KPLCE (Protein KPLCE) in Homo sapiens [Q5T750]

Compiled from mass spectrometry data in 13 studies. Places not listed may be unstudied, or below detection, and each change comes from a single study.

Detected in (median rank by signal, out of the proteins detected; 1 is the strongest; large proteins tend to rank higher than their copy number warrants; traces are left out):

• sweat | rank 360 of 920 (2 studies, 350 to 370)
• epidermis | rank 440 of 820 (2 studies, 190 to 700)
• skin | rank 960 of 3700 (3 studies, 10 to 1600)
• melanoma | rank 1300 of 4800 (1 study)
• skin dermal-epidermal junction | rank 630 of 920 (1 study)
• skin organoid epidermis | rank 4100 of 7100 (1 study)
• skin tumor | rank 4300 of 6500 (1 study)
• head and neck squamous cell carcinoma tumor | rank 5300 of 9200 (1 study)
• municipal wastewater influent (microbial community with Homo sapiens) | rank 5600 of 9000 (1 study)

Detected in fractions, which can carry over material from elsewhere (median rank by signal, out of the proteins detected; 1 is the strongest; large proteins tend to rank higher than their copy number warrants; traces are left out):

• skin, amyloid fibril extract | rank 47 of 1900 (1 study)

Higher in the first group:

• abrocitinib 4 weeks vs before treatment, lesional skin, in skin tape strips from adults with moderate-to-severe atopic dermatitis, abrocitinib arm: 4.1-fold (n=11)